## Protein content of Nicotiana benthamiana leaves expressing NbAra6-GFP during Phytophthora infestans infection (1 to 283 of 3683)

Nicotiana benthamiana leaves transiently expressing the endosome marker NbAra6-GFP were densely drop-inoculated with sporangia and zoospores of the potato late blight oomycete Phytophthora infestans and harvested 3 to 4 days later. A total lysate, taken before endosome enrichment, was analysed by label-free mass spectrometry. Only host proteins were searched, so pathogen proteins are not part of this list.

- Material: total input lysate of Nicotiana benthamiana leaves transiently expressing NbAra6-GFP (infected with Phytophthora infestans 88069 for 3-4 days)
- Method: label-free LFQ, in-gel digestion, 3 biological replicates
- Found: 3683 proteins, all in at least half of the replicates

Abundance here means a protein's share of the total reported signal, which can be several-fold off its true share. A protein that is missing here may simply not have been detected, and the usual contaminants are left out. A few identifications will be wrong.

| rank | id | protein name | amount (%) |
| --- | --- | --- | --- |
| 1 | NbD021878.1 | ribulose-1,5-bisphosphate carboxylase/oxygenase small chain (Rubisco) (CUA55116.1) | 6.6 |
| 2 | NbE05064989.1 | ribulose-1,5-bisphosphate carboxylase/oxygenase large subunit (plastid) (NP_054507.1) | 4.7 |
| 3 | NbD028157.1 | ribulose-1,5-bisphosphate carboxylase/oxygenase small chain (Rubisco) (CUA55116.1) | 3.3 |
| 4 | NbE05066859.1 | cytochrome b6 (XP_016443822.1) | 2.2 |
| 5 | NbD053112.1 | photosystem I reaction center subunit N, chloroplastic-like (XP_016492982.1) | 2 |
| 6 | NbD015649.1 | photosystem II 10 kDa polypeptide, chloroplastic (XP_016498221.1) | 1.8 |
| 7 | NbD017092.1 | chlorophyll a-b binding protein 50, chloroplastic-like (XP_016445667.1) | 1.7 |
| 8 | NbD025615.1 | photosystem I reaction center subunit V, chloroplastic-like (XP_016472111.1) | 1.7 |
| 9 | NbD032057.1 | photosystem I subunit VII (plastid) (NP_054558.1) | 1.6 |
| 10 | NbD004234.1 | protein CURVATURE THYLAKOID 1A, chloroplastic-like (XP_016488445.1) | 1.5 |
| 11 | NbD018463.1 | chlorophyll a-b binding protein CP26, chloroplastic-like (XP_016499504.1) | 1.4 |
| 12 | NbD002725.1 | photosystem I reaction center subunit III, chloroplastic-like (XP_019246175.1) | 1.3 |
| 13 | NbD032306.1 | glyceraldehyde 3-phosphate dehydrogenase-A (BAP91041.1) | 1.2 |
| 14 | NbD044058.1 | carbonic anhydrase, chloroplastic isoform X1 (XP_016443404.1) | 1.2 |
| 15 | NbD015262.1 | ribulose bisphosphate carboxylase small chain S41, chloroplastic-like (XP_016439980.1) | 1.2 |
| 16 | NbE03062147.1 | photosystem I reaction center subunit X PSI-K (AAW83128.1) | 1.2 |
| 17 | NbD035639.1 | chloroplast PsbQ1 precursor (AFH58005.1) | 1.1 |
| 18 | NbD047275.1 | chlorophyll a-b binding protein CP29.1, chloroplastic-like (XP_016449234.1) | 0.96 |
| 19 | NbD023092.1 | Partial, cytochrome b559 subunit alpha-like (XP_016477130.1) | 0.89 |
| 20 | NbD015518.1 | chloroplast PsbO1 precursor (AFH57997.1) | 0.85 |
| 21 | NbE03053345.1 | chlorophyll a-b binding protein CP24 10A, chloroplastic-like (XP_016513581.1) | 0.82 |
| 22 | NbD034350.1 | photosystem I reaction center subunit II, chloroplastic-like (XP_016437083.1) | 0.79 |
| 23 | NbD038163.1 | photosystem I reaction center subunit XI, chloroplastic-like (XP_019237950.1) | 0.78 |
| 24 | NbD028021.1 | photosystem I reaction center subunit IV B, chloroplastic (XP_016496470.1) | 0.69 |
| 25 | NbD012244.1 | chlorophyll a-b binding protein 36, chloroplastic (XP_019247492.1) | 0.68 |
| 26 | NbD048983.1 | fructose-bisphosphate aldolase 1, chloroplastic (XP_016505617.1) | 0.68 |
| 27 | NbD012851.1 | ribulose bisphosphate carboxylase/oxygenase activase 1, chloroplastic isoform X2 (XP_016501446.1) | 0.64 |
| 28 | NbD052327.1 | uncharacterized protein LOC107807147 (XP_016486961.1) | 0.64 |
| 29 | NbE05063141.1 | Partial, uncharacterized protein LOC108943857 (XP_018623879.1) | 0.59 |
| 30 | NbE03061757.1 | phosphoglycerate kinase (chloroplast) (ADR71054.1) | 0.58 |
| 31 | NbE03062179.1 | ATP synthase CF0 B subunit (plastid) (NP_054482.2) | 0.52 |
| 32 | NbD029435.1 | photosystem I reaction center subunit VI-1, chloroplastic-like (XP_016460053.1) | 0.51 |
| 33 | NbD021674.1 | chlorophyll a-b binding protein 13, chloroplastic (XP_016470988.1) | 0.44 |
| 34 | NbD010926.1 | 2-Cys peroxiredoxin BAS1, chloroplastic-like (XP_019250319.1) | 0.44 |
| 35 | NbD017696.1 | chlorophyll a-b binding protein 8, chloroplastic-like (XP_016498611.1) | 0.44 |
| 36 | NbD010326.1 | chlorophyll a-b binding protein 6A, chloroplastic (XP_019224862.1) | 0.44 |
| 37 | NbD039485.1 | chloroplast stem-loop binding protein of 41 kDa b, chloroplastic (XP_016458846.1) | 0.43 |
| 38 | NbD029578.1 | ATP synthase CF1 alpha subunit (plastid) (NP_054481.2) | 0.42 |
| 39 | NbE44070139.1 | non-specific lipid-transfer protein 1-like (XP_016467671.1) | 0.41 |
| 40 | NbE03058375.1 | photosystem I subunit O-like (XP_019260195.1) | 0.38 |
| 41 | NbD019416.1 | ferredoxin--NADP reductase, leaf-type isozyme, chloroplastic (XP_019227525.1) | 0.37 |
| 42 | NbE05066858.1 | photosystem II 47 kDa protein (plastid) (NP_054526.1) | 0.37 |
| 43 | NbD013934.1 | chlorophyll a-b binding protein 21, chloroplastic (XP_019260205.1) | 0.37 |
| 44 | NbD032705.1 | chloroplast photosystem II 22 kDa component (ABC59516.1) | 0.36 |
| 45 | NbD020273.1 | auxin-binding protein ABP19a-like (XP_016477838.1) | 0.36 |
| 46 | NbD046982.1 | cytochrome f (plastid) (NP_054512.1) | 0.35 |
| 47 | NbD002499.1 | chlorophyll a-b binding protein P4, chloroplastic-like (XP_009587071.1) | 0.34 |
| 48 | NbD044739.1 | Partial, auxin-binding protein ABP19a-like (XP_009596795.2) | 0.33 |
| 49 | NbD037884.1 | chloroplast PsbP2 precursor (AFH58002.1) | 0.33 |
| 50 | NbE03059928.1 | ribulose bisphosphate carboxylase small chain S41, chloroplastic-like (XP_016461746.1) | 0.31 |
| 51 | NbD050123.1 | ATP synthase gamma chain, chloroplastic-like (XP_016470108.1) | 0.3 |
| 52 | NbD022229.1 | ATP synthase epsilon chain, chloroplastic-like (XP_016497714.1) | 0.29 |
| 53 | NbD032982.1 | ribulose bisphosphate carboxylase/oxygenase activase 2, chloroplastic (XP_019254757.1) | 0.29 |
| 54 | NbD027868.1 | Partial, photosynthetic NDH subunit of lumenal location 5, chloroplastic (XP_019223579.1) | 0.28 |
| 55 | NbD016346.1 | photosystem I reaction center subunit II, chloroplastic (XP_016464230.1) | 0.27 |
| 56 | NbD004763.1 | plastocyanin (XP_016470474.1) | 0.26 |
| 57 | NbD040717.1 | ribosomal protein S15 (plastid) (NP_054564.1) | 0.26 |
| 58 | NbE44069713.1 | trypsin inhibitor 1-like (XP_019254742.1) | 0.26 |
| 59 | NbD009904.1 | photosystem I reaction center subunit IV A, chloroplastic (XP_009796778.1) | 0.25 |
| 60 | NbE03058344.1 | ribulose bisphosphate carboxylase small chain S41, chloroplastic-like (XP_016461746.1) | 0.25 |
| 61 | NbD014799.1 | glucan endo-1,3-beta-glucosidase, basic vacuolar (XP_019231691.1) | 0.25 |
| 62 | NbD033942.1 | chlorophyll a-b binding protein, chloroplastic (XP_016515233.1) | 0.25 |
| 63 | NbD007457.1 | glycolate oxidase (ADM26718.1) | 0.24 |
| 64 | NbD035063.1 | chloroplast PsbO3 precursor (AFH57999.1) | 0.24 |
| 65 | NbD016059.1 | photosystem II protein D1 (plastid) (NP_054477.1) | 0.24 |
| 66 | NbD027423.1 | basic form of pathogenesis-related protein 1-like (XP_016477123.1) | 0.24 |
| 67 | NbE03057484.1 | uncharacterized protein LOC109233359 (XP_019254756.1) | 0.23 |
| 68 | NbD016551.1 | histone 2b (ABM67703.1) | 0.23 |
| 69 | NbD007329.1 | photosystem II repair protein PSB27-H1, chloroplastic (XP_019236445.1) | 0.22 |
| 70 | NbD005444.1 | transketolase, chloroplastic-like (XP_016462297.1) | 0.22 |
| 71 | NbD044918.1 | proteinase inhibitor I-B-like (XP_016467979.1) | 0.21 |
| 72 | NbD005271.1 | histone H2A-like (XP_016478327.1) | 0.21 |
| 73 | NbD041320.1 | chlorophyll a-b binding protein 40, chloroplastic-like (XP_009795316.1) | 0.21 |
| 74 | NbD026331.1 | plastocyanin A/A (XP_009776940.1) | 0.2 |
| 75 | NbE05067751.1 | ribosomal protein S16 (plastid) (NP_054479.1) | 0.2 |
| 76 | NbD016339.1 | aminomethyltransferase, mitochondrial (XP_019252116.1) | 0.2 |
| 77 | NbD022568.1 | glyceraldehyde-3-phosphate dehydrogenase B, chloroplastic-like (XP_016441750.1) | 0.19 |
| 78 | NbD026637.1 | cytochrome b6-f complex iron-sulfur subunit 2, chloroplastic (XP_016485041.1) | 0.19 |
| 79 | NbD030662.1 | ATP synthase subunit b, chloroplastic-like (XP_016481186.1) | 0.19 |
| 80 | NbD017559.1 | glutamine synthetase, chloroplastic (XP_019243456.1) | 0.18 |
| 81 | NbD007801.1 | ATP synthase delta chain, chloroplastic-like (XP_016503956.1) | 0.18 |
| 82 | NbD002954.1 | trypsin inhibitor 1 (XP_019254743.1) | 0.18 |
| 83 | NbD017233.1 | sedoheptulose-1,7-bisphosphatase, chloroplastic-like (XP_009776701.1) | 0.18 |
| 84 | NbD002217.1 | peptidyl-prolyl cis-trans isomerase-like (XP_016470413.1) | 0.17 |
| 85 | NbD034492.1 | chloroplast PsbP4 precursor (AFH58004.1) | 0.17 |
| 86 | NbE05067506.1 | ribosomal protein L14 (plastid) (NP_054535.2) | 0.17 |
| 87 | NbD048589.1 | phosphoribulokinase, chloroplastic-like (XP_019227615.1) | 0.17 |
| 88 | NbE44072593.1 | glycine dehydrogenase (decarboxylating), mitochondrial (XP_009620998.1) | 0.16 |
| 89 | NbE44070500.1 | protein CURVATURE THYLAKOID 1C, chloroplastic-like (XP_016513742.1) | 0.16 |
| 90 | NbD017336.1 | photosystem I reaction center subunit V, chloroplastic-like (XP_016472110.1) | 0.16 |
| 91 | NbD024340.1 | malate dehydrogenase (XP_019240563.1) | 0.16 |
| 92 | NbD031106.1 | glyceraldehyde-3-phosphate dehydrogenase, cytosolic (XP_016510865.1) | 0.16 |
| 93 | NbD041181.1 | 2-Cys peroxiredoxin BAS1, chloroplastic (XP_016486796.1) | 0.16 |
| 94 | NbD004126.1 | 50S ribosomal protein L9, chloroplastic-like (XP_016478400.1) | 0.15 |
| 95 | NbD028175.1 | ferredoxin-dependent glutamate synthase, chloroplastic (XP_009794669.1) | 0.15 |
| 96 | NbD032580.1 | cysteine synthase, chloroplastic/chromoplastic-like (XP_016498851.1) | 0.14 |
| 97 | NbD034912.1 | ATP-dependent Clp protease ATP-binding subunit ClpA homolog CD4B, chloroplastic-like (XP_016476811.1) | 0.14 |
| 98 | NbE03056644.1 | ADP,ATP carrier protein, mitochondrial (XP_016436941.1) | 0.13 |
| 99 | NbD008318.1 | chlorophyll a-b binding protein 40, chloroplastic-like (XP_009795316.1) | 0.13 |
| 100 | NbD023250.1 | photosystem I reaction center subunit IV B, chloroplastic (XP_019227379.1) | 0.13 |
| 101 | NbD043210.1 | histone H3 (ABS11143.1) | 0.13 |
| 102 | NbD021174.1 | triosephosphate isomerase, cytosolic isoform X1 (XP_016513736.1) | 0.13 |
| 103 | NbD051702.1 | Partial, uncharacterized protein LOC104214342 (XP_009762297.1) | 0.13 |
| 104 | NbD033628.1 | fructose-bisphosphate aldolase 1, chloroplastic-like (XP_016512409.1) | 0.13 |
| 105 | NbD006757.1 | serine--glyoxylate aminotransferase (XP_016473983.1) | 0.13 |
| 106 | NbD027183.1 | UPF0603 protein At1g54780, chloroplastic (XP_019230003.1) | 0.13 |
| 107 | NbD048421.1 | chlorophyll a-b binding protein 40, chloroplastic-like (XP_009795316.1) | 0.13 |
| 108 | NbD000167.1 | glucan endo-1,3-beta-glucosidase, acidic isoform GI9-like (XP_009780913.1) | 0.13 |
| 109 | NbD023987.1 | chaperonin 60 subunit beta 2, chloroplastic (XP_016490465.1) | 0.13 |
| 110 | NbE05065180.1 | glycine cleavage system H protein, mitochondrial-like (XP_019254852.1) | 0.13 |
| 111 | NbD003856.1 | malate dehydrogenase, mitochondrial (XP_016468597.1) | 0.13 |
| 112 | NbD043694.1 | Partial, 40S ribosomal protein S14-2-like (XP_016511987.1) | 0.13 |
| 113 | NbE05064048.1 | uncharacterized protein LOC108947531 (XP_018631163.1) | 0.13 |
| 114 | NbD024361.1 | chlorophyll a-b binding protein 21, chloroplastic-like (XP_019260207.1) | 0.13 |
| 115 | NbD035508.1 | actin-7-like (XP_019226201.1) | 0.13 |
| 116 | NbE05068848.1 | Partial, photosystem I P700 chlorophyll a apoprotein A2 (plastid) (NP_054496.1) | 0.12 |
| 117 | NbD027633.1 | elongation factor TuB, chloroplastic (XP_016502071.1) | 0.12 |
| 118 | NbE03054144.1 | protein CURVATURE THYLAKOID 1B, chloroplastic (XP_009773141.1) | 0.12 |
| 119 | NbD050145.1 | catalase isozyme 1 (XP_016463069.1) | 0.12 |
| 120 | NbD002190.1 | 60S ribosomal protein L28-1-like (XP_016507293.1) | 0.12 |
| 121 | NbD039308.1 | ruBisCO large subunit-binding protein subunit alpha (XP_016509320.1) | 0.12 |
| 122 | NbD015090.1 | serine protease inhibitor 1-like (XP_019233492.1) | 0.12 |
| 123 | NbE03056103.1 | elongation factor 1-alpha (XP_016508842.1) | 0.12 |
| 124 | NbD043427.1 | phosphoglycolate phosphatase 1B, chloroplastic-like (XP_019246244.1) | 0.12 |
| 125 | NbD035150.1 | 14-3-3-like protein A (XP_019226625.1) | 0.12 |
| 126 | NbE03060872.1 | fructose-bisphosphate aldolase 1, chloroplastic-like (XP_016446340.1) | 0.12 |
| 127 | NbD039792.1 | endochitinase A (XP_016432348.1) | 0.11 |
| 128 | NbE03057400.1 | 5-methyltetrahydropteroyltriglutamate--homocysteine methyltransferase-like (XP_019232886.1) | 0.11 |
| 129 | NbD005756.1 | ras-related protein RABF1 (XP_016472024.1) | 0.11 |
| 130 | NbD008528.1 | serine hydroxymethyltransferase, mitochondrial-like (XP_016482430.1) | 0.11 |
| 131 | NbD000817.1 | chlorophyll a-b binding protein P4, chloroplastic (XP_019233274.1) | 0.11 |
| 132 | NbD045303.1 | 30S ribosomal protein S13, chloroplastic-like (XP_016493236.1) | 0.11 |
| 133 | NbD025791.1 | carbonic anhydrase, chloroplastic-like (XP_019266830.1) | 0.11 |
| 134 | NbE03061032.1 | psbP-like protein 1, chloroplastic (XP_016463766.1) | 0.11 |
| 135 | NbD023844.1 | Partial, ribosomal protein S19 (plastid) (NP_054539.1) | 0.11 |
| 136 | NbD035160.1 | photosystem I reaction center subunit XI, chloroplastic-like (XP_019237950.1) | 0.11 |
| 137 | NbD043609.1 | proteinase inhibitor I-B (XP_016472460.1) | 0.11 |
| 138 | NbD027354.1 | 30S ribosomal protein S31, chloroplastic (XP_019228416.1) | 0.1 |
| 139 | NbD026320.1 | 50S ribosomal protein L11, chloroplastic (XP_019237701.1) | 0.1 |
| 140 | NbD019554.1 | uncharacterized protein LOC107806279 (XP_016485895.1) | 0.1 |
| 141 | NbD009589.1 | 40S ribosomal protein S3a-like (XP_019264040.1) | 0.1 |
| 142 | NbE03056541.1 | ATP synthase subunit beta, mitochondrial-like (XP_016470552.1) | 0.1 |
| 143 | NbD026860.1 | thioredoxin Y1, chloroplastic-like (XP_019223838.1) | 0.1 |
| 144 | NbE03061776.1 | mitochondrial outer membrane protein porin of 34 kDa (XP_019263437.1) | 0.1 |
| 145 | NbD025351.1 | superoxide dismutase | 0.1 |
| 146 | NbE03058615.1 | protochlorophyllide reductase, chloroplastic-like (XP_016474082.1) | 0.1 |
| 147 | NbD009629.1 | 60S ribosomal protein L12-like (XP_019262388.1) | 0.1 |
| 148 | NbE05068555.1 | ribosomal protein S7 (plastid) (NP_054569.1) | 0.099 |
| 149 | NbD027699.1 | 30S ribosomal protein S9, chloroplastic (XP_019245026.1) | 0.098 |
| 150 | NbD050753.1 | 40S ribosomal protein S20-2-like (XP_019232040.1) | 0.098 |
| 151 | NbD028873.1 | 10 kDa chaperonin, mitochondrial-like (XP_019245653.1) | 0.098 |
| 152 | NbD013798.1 | ubiquitin/s27a 40S ribosomal protein (AAX07419.1) | 0.096 |
| 153 | NbD005115.1 | Partial, uncharacterized protein LOC108943857 (XP_018623879.1) | 0.095 |
| 154 | NbD044567.1 | stromal 70 kDa heat shock-related protein, chloroplastic (XP_009775069.1) | 0.094 |
| 155 | NbD032611.1 | glycine-rich RNA-binding protein-like (XP_019252028.1) | 0.094 |
| 156 | NbE44071340.1 | uncharacterized protein LOC109228938 (XP_019249750.1) | 0.094 |
| 157 | NbD023182.1 | 50S ribosomal protein L1, chloroplastic (XP_009625859.1) | 0.094 |
| 158 | NbD027434.1 | malate dehydrogenase, glyoxysomal (XP_019232949.1) | 0.093 |
| 159 | NbD014134.1 | 40S ribosomal protein S27-2-like (XP_016461070.1) | 0.093 |
| 160 | NbD020434.1 |  | 0.092 |
| 161 | NbD032831.1 | lipoxygenase homology domain-containing protein 1-like (XP_016506888.1) | 0.092 |
| 162 | NbD015466.1 | chloroplast stem-loop binding protein of 41 kDa a, chloroplastic (XP_019225509.1) | 0.092 |
| 163 | NbD052766.1 | non-specific lipid-transfer protein 1-like isoform X1 (XP_018628565.1) | 0.092 |
| 164 | NbD025005.1 | photosystem II stability/assembly factor HCF136, chloroplastic-like (XP_016513850.1) | 0.092 |
| 165 | NbD034130.1 | peroxiredoxin Q, chloroplastic-like (XP_016452605.1) | 0.091 |
| 166 | NbD001268.1 | 40S ribosomal protein S16-like (XP_019230859.1) | 0.09 |
| 167 | NbD050817.1 | 40S ribosomal protein S15a-1 (XP_019247607.1) | 0.089 |
| 168 | NbD046126.1 | 10 kDa chaperonin-like (XP_016475980.1) | 0.089 |
| 169 | NbD036237.1 | 50S ribosomal protein L10, chloroplastic-like (XP_016436266.1) | 0.089 |
| 170 | NbE05067507.1 | ribosomal protein L16 (plastid) (NP_054536.1) | 0.088 |
| 171 | NbD051503.1 | calcium-sensing receptor (BAM66423.1) | 0.088 |
| 172 | NbD046317.1 | S-adenosylhomocysteine hydrolase (BAR72292.1) | 0.088 |
| 173 | NbD049573.1 | 50S ribosomal protein L6, chloroplastic-like (XP_016483153.1) | 0.086 |
| 174 | NbD043851.1 | macrophage migration inhibitory factor homolog (XP_016438614.1) | 0.086 |
| 175 | NbD019421.1 | 50S ribosomal protein L5, chloroplastic (XP_016434689.1) | 0.085 |
| 176 | NbD003922.1 | Partial, uncharacterized protein LOC104084708 (XP_018622361.1) | 0.085 |
| 177 | NbE03062052.1 | reactive Intermediate Deaminase A, chloroplastic (XP_019251774.1) | 0.085 |
| 178 | NbE05068343.1 | ribosomal protein S3 (chloroplast) (YP_398903.1) | 0.085 |
| 179 | NbD000808.1 | ribulose-phosphate 3-epimerase, chloroplastic (XP_019243047.1) | 0.085 |
| 180 | NbD043770.1 | 60S ribosomal protein L23 (XP_019248285.1) | 0.084 |
| 181 | NbD008727.1 | uncharacterized protein LOC109209395 (XP_019228202.1) | 0.084 |
| 182 | NbD031353.1 | ATP synthase F1 subunit 1 (mitochondrion) (YP_173459.1) | 0.084 |
| 183 | NbD011495.1 | 30S ribosomal protein S5, chloroplastic (XP_019232478.1) | 0.083 |
| 184 | NbD029299.1 | 40S ribosomal protein S18-like (XP_019245941.1) | 0.083 |
| 185 | NbD016232.1 | uncharacterized protein LOC107771029 (XP_016445843.1) | 0.082 |
| 186 | NbD021027.1 | chlorophyll a-b binding protein 37, chloroplastic-like (XP_016453973.1) | 0.082 |
| 187 | NbE03054171.1 | 50S ribosomal protein L12, chloroplastic-like (XP_019253506.1) | 0.082 |
| 188 | NbD049173.1 | 40S ribosomal protein S5-like (XP_019239300.1) | 0.081 |
| 189 | NbD044074.1 | 20 kDa chaperonin, chloroplastic-like (XP_009624344.1) | 0.08 |
| 190 | NbD024359.1 | chlorophyll a-b binding protein 21, chloroplastic (XP_019260205.1) | 0.079 |
| 191 | NbD051686.1 | 40S ribosomal protein S28 (XP_019254391.1) | 0.078 |
| 192 | NbD032790.1 | 40S ribosomal protein S13 (XP_019248427.1) | 0.078 |
| 193 | NbD018501.1 | phosphoglycerate kinase, chloroplastic (XP_019255499.1) | 0.078 |
| 194 | NbD051894.1 | ADP-ribosylation factor 2 (XP_019236492.1) | 0.077 |
| 195 | NbD028652.1 | 40S ribosomal protein S25 (XP_019252409.1) | 0.076 |
| 196 | NbE05064459.1 | nucleoside diphosphate kinase 1-like (XP_016446591.1) | 0.076 |
| 197 | NbD037868.1 | 40S ribosomal protein SA-like (XP_019230676.1) | 0.076 |
| 198 | NbD042901.1 | 60S ribosomal protein L38 (XP_019230063.1) | 0.076 |
| 199 | NbD000736.1 | plastocyanin (XP_016470474.1) | 0.075 |
| 200 | NbD040181.1 | 14 kDa proline-rich protein DC2.15-like (XP_016458079.1) | 0.075 |
| 201 | NbD045848.1 | fructose-1,6-bisphosphatase, chloroplastic-like (XP_019242936.1) | 0.075 |
| 202 | NbD043610.1 | osmotin (XP_016464912.1) | 0.075 |
| 203 | NbD021042.1 | haloacid dehalogenase-like hydrolase domain-containing protein At3g48420 (XP_016468896.1) | 0.074 |
| 204 | NbD046153.1 | thioredoxin H-type 1-like (XP_016468113.1) | 0.074 |
| 205 | NbE05068286.1 | 50S ribosomal protein L29, chloroplastic-like (XP_016485277.1) | 0.073 |
| 206 | NbD022685.1 | 40S ribosomal protein S4-like (XP_016515553.1) | 0.072 |
| 207 | NbD012148.1 | probable ribose-5-phosphate isomerase 3, chloroplastic (XP_016458157.1) | 0.072 |
| 208 | NbD036673.1 | miraculin-like (XP_016451306.1) | 0.072 |
| 209 | NbD050204.1 | nucleoside diphosphate kinase 2, chloroplastic-like (XP_016512429.1) | 0.072 |
| 210 | NbD006299.1 | 40S ribosomal protein S3-1-like (XP_016500605.1) | 0.071 |
| 211 | NbD000971.1 | 60S ribosomal protein L9-1 (XP_019235076.1) | 0.07 |
| 212 | NbD041451.1 | malate dehydrogenase 2, mitochondrial (XP_019247032.1) | 0.07 |
| 213 | NbD028667.1 | triosephosphate isomerase, chloroplastic-like (XP_016486151.1) | 0.068 |
| 214 | NbE44074653.1 | wound-induced protein WIN1 (XP_009610436.1) | 0.068 |
| 215 | NbD039872.1 | ATP synthase subunit b, chloroplastic-like (XP_016481186.1) | 0.068 |
| 216 | NbD034601.1 | 50S ribosomal protein L3, chloroplastic (XP_019229525.1) | 0.067 |
| 217 | NbE03054565.1 | 20 kDa chaperonin, chloroplastic-like (XP_016514519.1) | 0.067 |
| 218 | NbD025509.1 | peroxiredoxin 2B (AGN92481.1) | 0.066 |
| 219 | NbD030669.1 | 60S ribosomal protein L32-1 (XP_019239537.1) | 0.066 |
| 220 | NbD019734.1 | 40S ribosomal protein S2-3-like (XP_019250704.1) | 0.066 |
| 221 | NbD011866.1 | catalase (ACL27272.1) | 0.066 |
| 222 | NbD002609.1 | annexin D1-like (XP_019266422.1) | 0.065 |
| 223 | NbD033301.1 | 60S ribosomal protein L22-3-like (XP_019240556.1) | 0.065 |
| 224 | NbD025766.1 | nuclear transport factor 2-like (XP_019240984.1) | 0.065 |
| 225 | NbD037141.1 | L-ascorbate peroxidase 2, cytosolic-like (XP_016433193.1) | 0.065 |
| 226 | NbD043780.1 | 60S ribosomal protein L14-1-like (XP_019224004.1) | 0.064 |
| 227 | NbD019401.1 | ACT domain-containing protein DS12, chloroplastic-like (XP_019243919.1) | 0.064 |
| 228 | NbE03056905.1 | rhodanese-like domain-containing protein 9, chloroplastic (XP_016498374.1) | 0.064 |
| 229 | NbE05067267.1 | ribosomal protein S4 (plastid) (NP_054500.1) | 0.064 |
| 230 | NbD013853.1 | elongation factor 2 (XP_019254161.1) | 0.063 |
| 231 | NbE03057258.1 | 50S ribosomal protein L31, chloroplastic (XP_019239804.1) | 0.063 |
| 232 | NbD050241.1 | chloroplast PsbP1 precursor (AFH58001.1) | 0.063 |
| 233 | NbD039977.1 | 50S ribosomal protein L27, chloroplastic (XP_016467311.1) | 0.063 |
| 234 | NbD037916.1 | ribosomal protein L2 (plastid) (NP_054577.1) | 0.063 |
| 235 | NbD008242.1 | mitochondrial dicarboxylate/tricarboxylate transporter DTC-like (XP_009620891.1) | 0.063 |
| 236 | NbD005117.1 | ribosomal protein S14 (plastid) (NP_054495.1) | 0.062 |
| 237 | NbD004351.1 | translationally-controlled tumor protein homolog (XP_016510243.1) | 0.062 |
| 238 | NbD003945.1 | farnesyl pyrophosphate synthase 1-like (XP_019247056.1) | 0.061 |
| 239 | NbD009383.1 | 2-methylene-furan-3-one reductase (XP_019224715.1) | 0.061 |
| 240 | NbD014181.1 | osmotin-like protein (XP_016464905.1) | 0.061 |
| 241 | NbD010683.1 | chlorophyll a-b binding protein 8, chloroplastic (XP_016494434.1) | 0.061 |
| 242 | NbD022177.1 | 50S ribosomal protein L15, chloroplastic (XP_019257292.1) | 0.061 |
| 243 | NbD037657.1 | enolase-like (XP_016452041.1) | 0.061 |
| 244 | NbD007461.1 | probable glutathione S-transferase (XP_016495160.1) | 0.061 |
| 245 | NbE05068808.1 | glyceraldehyde-3-phosphate dehydrogenase B, chloroplastic (XP_009786329.1) | 0.06 |
| 246 | NbD049038.1 | uncharacterized monothiol glutaredoxin ycf64-like (XP_016472352.1) | 0.06 |
| 247 | NbD045665.1 | 60S ribosomal protein L37a (XP_019264119.1) | 0.06 |
| 248 | NbD017832.1 | thylakoid lumenal 29 kDa protein, chloroplastic (XP_009804172.1) | 0.059 |
| 249 | NbD005348.1 | hypersensitive-induced response protein 1-like (XP_016471971.1) | 0.059 |
| 250 | NbE05064545.1 | ribosomal protein S11 (plastid) (NP_054533.1) | 0.059 |
| 251 | NbD010286.1 | ATP synthase subunit epsilon, mitochondrial (XP_019259477.1) | 0.059 |
| 252 | NbD029562.1 | 50S ribosomal protein L13, chloroplastic (XP_009786256.1) | 0.058 |
| 253 | NbE05066490.1 | ribosomal protein L23 (plastid) (NP_054576.1) | 0.058 |
| 254 | NbD003525.1 | 40S ribosomal protein S6 (XP_019234073.1) | 0.058 |
| 255 | NbD007122.1 | 50S ribosomal protein L24, chloroplastic (XP_019230284.1) | 0.058 |
| 256 | NbD005697.1 | bifunctional epoxide hydrolase 2-like (XP_016491635.1) | 0.058 |
| 257 | NbD035275.1 | uncharacterized protein LOC107823677 (XP_016505855.1) | 0.057 |
| 258 | NbE05064499.1 | guanine nucleotide-binding protein subunit beta-like protein (XP_016474111.1) | 0.057 |
| 259 | NbD017495.1 | Partial, 30S ribosomal protein S20, chloroplastic-like (XP_009789256.1) | 0.057 |
| 260 | NbE03058951.1 | phosphopantothenate--cysteine ligase 2-like (XP_016503962.1) | 0.057 |
| 261 | NbD010159.1 | 60S ribosomal protein L11-1 (XP_019227576.1) | 0.057 |
| 262 | NbD023822.1 | mitochondrial phosphate carrier protein 3, mitochondrial-like (XP_016455550.1) | 0.057 |
| 263 | NbD017850.1 | 60S acidic ribosomal protein P0 (XP_016462825.1) | 0.056 |
| 264 | NbE05063872.1 | ribosomal protein S18 (plastid) (NP_054523.1) | 0.056 |
| 265 | NbD011520.1 | 40S ribosomal protein S17-like (XP_016461056.1) | 0.055 |
| 266 | NbD026234.1 | acyl carrier protein 1, chloroplastic-like (XP_016465423.1) | 0.055 |
| 267 | NbD011471.1 | probable linoleate 9S-lipoxygenase 5 (XP_019230725.1) | 0.055 |
| 268 | NbE03058632.1 | glutamate--glyoxylate aminotransferase 2 (XP_016485987.1) | 0.055 |
| 269 | NbD003598.1 | Partial, 40S ribosomal protein S10-1-like (XP_016456685.1) | 0.055 |
| 270 | NbD033789.1 | 30S ribosomal protein S10, chloroplastic-like (XP_016498634.1) | 0.054 |
| 271 | NbD027563.1 | thylakoid lumenal 17.4 kDa protein, chloroplastic (XP_009799240.1) | 0.054 |
| 272 | NbD049061.1 | 50S ribosomal protein L12, chloroplastic (XP_016453427.1) | 0.054 |
| 273 | NbD003943.1 | heat shock cognate protein 80-like (XP_009763345.1) | 0.054 |
| 274 | NbD005404.1 | monothiol glutaredoxin-S10-like isoform X2 (XP_016492605.1) | 0.054 |
| 275 | NbD025659.1 | thylakoid lumenal 16.5 kDa protein, chloroplastic (XP_009758338.1) | 0.054 |
| 276 | NbD045659.1 | universal stress protein PHOS32-like (XP_019235829.1) | 0.053 |
| 277 | NbE44072748.1 | 50S ribosomal protein L17, chloroplastic (XP_019248241.1) | 0.053 |
| 278 | NbE03056217.1 | ribulose bisphosphate carboxylase/oxygenase activase 2, chloroplastic (XP_019254757.1) | 0.053 |
| 279 | NbD010074.1 | caffeic acid 3-O-methyltransferase (XP_016465165.1) | 0.053 |
| 280 | NbE03061068.1 | superoxide dismutase | 0.053 |
| 281 | NbD026715.1 | 60S acidic ribosomal protein P1-like (XP_016458705.1) | 0.053 |
| 282 | NbD006408.1 | proteinase inhibitor I-B-like (XP_016467979.1) | 0.053 |
| 283 | NbD052049.1 | V-type proton ATPase catalytic subunit A-like (XP_016489565.1) | 0.053 |

Photosynthetic proteins dominate, led by Rubisco subunits, cytochrome b6, photosystem I subunits and light-harvesting proteins. Auxin-binding protein ABP19a-like (a germin-like protein) and a non-specific lipid-transfer protein also sit among the most abundant rows.